== Protein composition of depleted platelet-rich plasma from healthy young adult humans [1-233 of 700] ==

Platelet-rich plasma was prepared from venous blood of healthy young adult volunteers in their twenties, and the most abundant plasma proteins were removed before digestion and data-independent label-free mass spectrometry. Platelet-rich plasma is the plasma layer left after gentle centrifugation of anticoagulated blood, so it carries both the soluble plasma proteins and the platelets. It is used clinically to support tissue repair.

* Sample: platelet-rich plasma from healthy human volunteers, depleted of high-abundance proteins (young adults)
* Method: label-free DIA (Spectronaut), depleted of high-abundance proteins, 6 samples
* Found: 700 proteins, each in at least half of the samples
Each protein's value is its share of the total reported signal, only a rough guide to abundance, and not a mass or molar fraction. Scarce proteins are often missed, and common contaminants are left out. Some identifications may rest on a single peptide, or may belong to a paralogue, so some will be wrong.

Rank	Symbol	Amount (%)
1	SERPINA1	8.3
2	HP	7.8
3	TF	6.7
4	APOA1	4.9
5	HBA1	4.6
6	HBB	4.5
7	ALB	2.9
8	HPX	2.7
9	P0DOX2	2.7
10	IGHA1	2.5
11	A2M	2.5
12	C3	2.5
13	ORM2	2.2
14	IGKC	2.2
15	APOA2	2
16	TTR	1.9
17	ORM1	1.6
18	P0DOX6	1.5
19	CP	1.4
20	P0DOX8	1.3
21	GC	1.1
22	C4A	1
23	ITIH2	1
24	KNG1	0.99
25	FGB	0.91
26	SERPINC1	0.9
27	FGA	0.9
28	P0DOX7	0.9
29	AHSG	0.87
30	A1BG	0.85
31	FN1	0.83
32	APOC3	0.78
33	FGG	0.71
34	ACTG1	0.68
35	SERPINA3	0.67
36	GSN	0.66
37	VTN	0.65
38	CFB	0.65
39	APOA4	0.64
40	ITIH1	0.63
41	APOC1	0.62
42	APOB	0.54
43	CLU	0.53
44	SERPING1	0.52
45	IGHA2	0.43
46	APOD	0.42
47	APCS	0.41
48	IGHG3	0.38
49	F2	0.37
50	IGHM	0.32
51	IGHG2	0.31
52	IGKV2D-29	0.28
53	IGLC2/IGLC3	0.27
54	ITIH4	0.26
55	IGKV3-20	0.25
56	PON1	0.25
57	P0DOX5	0.24
58	SERPINF2	0.24
59	AZGP1	0.23
60	C4B	0.23
61	HBD	0.21
62	ACTC1	0.2
63	PFN1	0.2
64	AMBP	0.19
65	C1S	0.19
66	APOC2	0.18
67	SERPIND1	0.18
68	AFM	0.17
69	APOM	0.15
70	PGLYRP2	0.15
71	AGT	0.15
72	LUM	0.14
73	C1QC	0.14
74	C9	0.13
75	C1R	0.13
76	SAA4	0.13
77	RBP4	0.12
78	APOE	0.12
79	IGLC7	0.12
80	IGFBP3	0.12
81	SERPINA6	0.12
82	APOH	0.12
83	CA2	0.12
84	IGLV1-47	0.12
85	C5	0.11
86	SERPINA7	0.1
87	CFH	0.098
88	VCL	0.097
89	HPR	0.096
90	PROS1	0.093
91	CPN2	0.093
92	JCHAIN	0.088
93	C1QB	0.082
94	TAGLN2	0.081
95	IGKV4-1	0.078
96	IGKV3-15	0.077
97	LRG1	0.077
98	TPM4	0.076
99	CD5L	0.075
100	CLEC3B	0.073
101	C8G	0.07
102	F12	0.067
103	GPLD1	0.067
104	C4BPA	0.067
105	IGHV3-73	0.065
106	APOL1	0.065
107	TLN1	0.065
108	C6	0.064
109	FCN3	0.064
110	THBS1	0.064
111	ACTB	0.064
112	IGLV3-21	0.064
113	PLG	0.059
114	PF4V1	0.059
115	CFL1	0.052
116	F10	0.051
117	IGKV3D-20	0.05
118	KLKB1	0.05
119	LCAT	0.049
120	IGFALS	0.049
121	YWHAZ	0.049
122	HRG	0.048
123	ITIH3	0.047
124	C7	0.047
125	YWHAB	0.044
126	CA1	0.044
127	IGKV2D-24/IGKV2-24	0.044
128	FBLN1	0.043
129	ACTN1	0.043
130	BTD	0.043
131	PF4	0.042
132	C4BPB	0.042
133	C2	0.042
134	LGALS3BP	0.039
135	IGHV3-64D	0.037
136	C1RL	0.037
137	CPN1	0.037
138	IGHV5-51	0.035
139	TUBA1B	0.035
140	C8A	0.034
141	BCHE	0.034
142	C8B	0.034
143	IGHV6-1	0.033
144	SELENOP	0.033
145	GPX3	0.032
146	GAPDH	0.032
147	FLNA	0.032
148	ATRN	0.031
149	IGHV3-7	0.03
150	PLEK	0.03
151	TMSB4X	0.029
152	ENO1	0.028
153	SERPINA4	0.028
154	ALDOA	0.028
155	FERMT3	0.027
156	SERPINF1	0.026
157	CNDP1	0.026
158	WDR1	0.025
159	F13A1	0.025
160	CLIC1	0.025
161	IGHV3-74	0.025
162	IGKV3D-11/IGKV3-11	0.024
163	IGHV4-34	0.024
164	TUBB1	0.024
165	F9	0.024
166	IGLV7-43	0.023
167	IGKV1D-33/IGKV1-33	0.023
168	FETUB	0.022
169	CALM1/CALM2/CALM3	0.022
170	CFI	0.022
171	APOF	0.022
172	MASP1	0.021
173	FCN2	0.021
174	ECM1	0.02
175	RAP1B	0.02
176	IGLV2-8	0.02
177	GP1BA	0.02
178	PGK1	0.019
179	IGLV3-25	0.019
180	SH3BGRL3	0.019
181	IGHG4	0.019
182	MASP2	0.019
183	IGKV1-5	0.019
184	HSPA1A/HSPA1B	0.019
185	IGHV3-49	0.018
186	PRDX1	0.018
187	HSPA8	0.018
188	S100A8	0.017
189	PRG4	0.017
190	ARHGDIB	0.017
191	TUBB4B	0.017
192	F5	0.017
193	FRMPD1	0.016
194	TGFBI	0.016
195	GSTO1	0.016
196	PRDX2	0.016
197	IGKV3D-15	0.016
198	APOC4	0.015
199	ZYX	0.015
200	MBL2	0.015
201	UBB/UBC/RPS27A/…	0.015
202	LIMS1	0.015
203	HABP2	0.015
204	HGFAC	0.015
205	HSPA5	0.015
206	TUBB	0.015
207	IGLV2-11	0.015
208	SPARC	0.014
209	MTPN	0.014
210	CD44	0.014
211	S100A4	0.014
212	PROC	0.014
213	P0DOX3	0.014
214	PPIA	0.014
215	SERPINA10	0.014
216	PDLIM1	0.013
217	PARVB	0.013
218	CAP1	0.013
219	CAVIN2	0.013
220	IGHV3-30/IGHV3-30-5	0.013
221	MSN	0.013
222	C1QA	0.013
223	TUBA4A	0.013
224	PROZ	0.013
225	YWHAE	0.013
226	PRDX6	0.013
227	ARF3/ARF1	0.013
228	SELL	0.013
229	IGLV1-51	0.013
230	IGKV1-12/IGKV1D-12	0.013
231	TPM3	0.012
232	TPI1	0.012
233	CALR	0.012

Classic circulating plasma proteins lead the list, including alpha-1-antitrypsin, haptoglobin, transferrin, apolipoproteins, immunoglobulins, complement and fibrinogen. Depletion only partly removes these proteins, and albumin still appears. Platelet cytoskeletal proteins such as transgelin-2 and tubulin alpha-4A rank far lower. Hemoglobin alpha and beta sit near the top, which points to red-cell carryover or hemolysis during preparation rather than a platelet component.